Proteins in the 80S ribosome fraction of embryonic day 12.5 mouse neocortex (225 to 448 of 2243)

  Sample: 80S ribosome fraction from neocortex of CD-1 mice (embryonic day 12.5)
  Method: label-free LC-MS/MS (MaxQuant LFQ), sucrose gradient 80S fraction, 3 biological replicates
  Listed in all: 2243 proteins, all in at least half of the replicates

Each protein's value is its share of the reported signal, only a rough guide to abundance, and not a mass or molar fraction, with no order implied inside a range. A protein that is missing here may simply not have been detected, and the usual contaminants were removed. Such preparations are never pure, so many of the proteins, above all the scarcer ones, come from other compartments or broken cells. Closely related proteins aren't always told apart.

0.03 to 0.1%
  Abcd3 [P55096]
  Aimp1 [P31230]
  Aimp2 [Q8R010]
  Anapc1 [P53995]
  Apob [E9Q414]
  Arcn1 [Q5XJY5]
  Atp1a1 [Q8VDN2]
  Atp1a3 [Q6PIC6]
  Atp5pf [P97450]
  Atp6v1a [P50516]
  Birc6 [O88738]
  Cand1 [Q6ZQ38]
  Canx [P35564]
  Cap1 [P40124]
  Cdc23 [Q8BGZ4]
  Cep170 [Q6A065]
  Ckap4 [Q8BMK4]
  Cnot1 [Q6ZQ08]
  Copb1 [Q9JIF7]
  Copb2 [O55029]
  Copg1 [Q9QZE5]
  Copg2 [Q9QXK3]
  Coro1c [Q9WUM4]
  Cox4i1 [P19783]
  Cox5a [P12787]
  Csnk2a1 [Q60737]
  Ctnna1 [P26231]
  Ctnnb1 [Q02248]
  Dap3 [Q9ER88]
  Ddb1 [Q3U1J4]
  Ddost [O54734]
  Ddx1 [Q91VR5]
  Ddx20 [Q9JJY4]
  Ddx6 [P54823]
  Dhx29 [Q6PGC1]
  Dhx30 [Q99PU8]
  Dhx57 [Q6P5D3]
  Dhx9 [O70133]
  Dicer1 [Q8R418]
  Dlst [Q9D2G2]
  Dpysl2 [O08553]
  Dync1i2 [O88487]
  Dync1li1 [Q8R1Q8]
  Dync1li2 [Q6PDL0]
  Dynlrb1 [P62627]
  Edc4 [Q3UJB9]
  Eftud2 [O08810]
  Eif4a1 [P60843]
  Eif6 [O55135]
  Elavl4 [Q61701]
  Elp1 [Q7TT37]
  Emc1 [Q8C7X2]
  Eno1 [P17182]
  Eral1 [Q9CZU4]
  Fau [P62862]
  Flna [Q8BTM8]
  Gcn1 [E9PVA8]
  Gemin2 [Q9CQQ4]
  Gemin4 [Q6P6L6]
  Glg1 [Q61543]
  Gnb2 [P62880]
  Gnl3 [Q8CI11]
  Gpc1 [Q9QZF2]
  Hbb-y [P02104]
  Herc1 [E9PZP8]
  Hnrnpc [Q9Z204]
  Hp1bp3 [Q3TEA8]
  Hsp90aa1 [P07901]
  Hspa5 [P20029]
  Igf2bp2 [Q5SF07]
  Igf2r [Q07113]
  Immt [Q8CAQ8]
  Ina [P46660]
  Ivns1abp [Q920Q8]
  Kpnb1 [P70168]
  Ktn1 [F8VQC7]
  Ldha [P06151]
  Lima1 [Q9ERG0]
  Lrp1 [Q91ZX7]
  Lyar [Q08288]
  Mcm2 [P97310]
  Mcm3 [P25206]
  Mcm4 [P49717]
  Mcm6 [P97311]
  Mcm7 [Q61881]
  Mrpl1 [Q99N96]
  Mrpl10 [Q3TBW2]
  Mrpl12 [Q9DB15]
  Mrpl15 [Q9CPR5]
  Mrpl19 [Q9D338]
  Mrpl28 [Q9D1B9]
  Mrpl39 [Q9JKF7]
  Mrpl44 [Q9CY73]
  Mrpl45 [Q9D0Q7]
  Mrpl9 [Q99N94]
  Mrps22 [Q9CXW2]
  Mrps30 [Q9D0G0]
  Mrto4 [Q9D0I8]
  Mtco2 [P00405]
  Mycbp2 [Q7TPH6]
  Myl6 [Q60605]
  Ncam1 [P13595]
  Ncapd2 [Q8K2Z4]
  Ndufa10 [Q99LC3]
  Ndufa9 [Q9DC69]
  Ndufs3 [Q9DCT2]
  Ndufs7 [Q9DC70]
  Ndufv1 [Q91YT0]
  Ogdh [Z4YJV4]
  Pabpc4 [Q6PHQ9]
  Paics [Q9DCL9]
  Pcm1 [Q9R0L6]
  Pdha1 [P35486]
  Pdhb [Q9D051]
  Pgap1 [Q3UUQ7]
  Plec [Q9QXS1]
  Plxnb2 [B2RXS4]
  Ppp2r1a [Q76MZ3]
  Prdx2 [Q61171]
  Prkra [Q9WTX2]
  Prmt1 [Q9JIF0]
  Prmt5 [Q8CIG8]
  Prpf19 [Q99KP6]
  Prpsap1 [Q9D0M1]
  Prpsap2 [Q8R574]
  Psmd14 [O35593]
  Psmd4 [O35226]
  Psmd7 [P26516]
  Ptcd3 [Q14C51]
  Ptk7 [Q8BKG3]
  Rab1a [P62821]
  Rab4a [P56371]
  Rbbp4 [Q60972]
  Rps29 [P62274]
  Ruvbl1 [P60122]
  Ruvbl2 [Q9WTM5]
  Sf3b1 [Q99NB9]
  Sf3b3 [Q921M3]
  Slc25a3 [Q8VEM8]
  Slc25a5 [P51881]
  Smarca4 [Q3TKT4]
  Smarcc2 [Q6PDG5]
  Smc2 [Q8CG48]
  Smc4 [Q8CG47]
  Snrpd1 [P62315]
  Spg7 [Q3ULF4]
  Sptbn1 [Q62261]
  Ssb [P32067]
  Stoml2 [Q99JB2]
  Syncrip [Q7TMK9]
  Syne2 [Q6ZWQ0]
  Tkt [P40142]
  Tmed10 [Q9D1D4]
  Top1 [Q04750]
  Top2a [Q01320]
  Ttn [A2ASS6]
  Tuba1b [P05213]
  Tubb2b [Q9CWF2]
  Tubb4a [Q9D6F9]
  Tubg1/Tubg2 [P83887]
  Tubgcp2 [Q921G8]
  Upf1 [Q9EPU0]
  Usp9x [P70398]
  Vangl2 [Q91ZD4]
  Vapa [Q9WV55]
  Vcan [Q62059]
  Vdac2 [Q60930]
  Vdac3 [Q60931]
  Wdr77 [Q99J09]
  Ywhae [P62259]
  Znf622 [Q91VY9]

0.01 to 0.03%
  Actr10 [Q9QZB7]
  Akap9 [E9QQ10]
  Anapc5 [Q8BTZ4]
  Armc10 [Q9D0L7]
  Armc8 [Q9DBR3]
  Atp5f1d [Q9D3D9]
  Atp6v0d1 [P51863]
  Calm3/Calm2/Calm1 [P0DP28]
  Ccar2 [Q8VDP4]
  Cdc42 [P60766]
  Cox5b [P19536]
  Csnk2b [P67871]
  Cxadr [P97792]
  Dctn3 [Q9Z0Y1]
  Dhrs4 [Q99LB2]
  Dnpep [Q9Z2W0]
  Dock7 [Q8R1A4]
  Eef1b [O70251]
  Eef1e1 [Q9D1M4]
  Eif4a3 [Q91VC3]
  Elp2 [Q91WG4]
  H2bc4/H2bc9/H2bc18/… [Q6ZWY9]
  Hectd4 [E9Q2E4]
  Ifrd1 [P19182]
  Ifrd2 [Q9D8U0]
  Impdh2 [P24547]
  Ipo5 [Q8BKC5]
  Lmnb1 [P14733]
  Lrpprc [Q6PB66]
  Lrrc59 [Q922Q8]
  Mcm5 [P49718]
  Mrpl11 [Q9CQF0]
  Mrps23 [Q8VE22]
  Mrps27 [Q8BK72]
  Mrps31 [Q61733]
  Mrps9 [Q9D7N3]
  Mtcl3 [Q6NZL0]
  Mtnd5 [P03921]
  Naca [Q60817]
  Ndufv2 [Q9D6J6]
  Plxna2 [P70207]
  Ptbp1 [P17225]
  Ptprf [A2A8L5]
  Rab7a [P51150]
  Rcn2 [Q8BP92]
  Slc3a2 [P10852]
  Tmem43 [Q9DBS1]
  Tmpo [Q61033]
  Tubb5 [P99024]
  Uqcrb [Q9D855]
  Uqcrfs1 [Q9CR68]
  Uqcrq [Q9CQ69]
  Znf22 [Q9ERU3]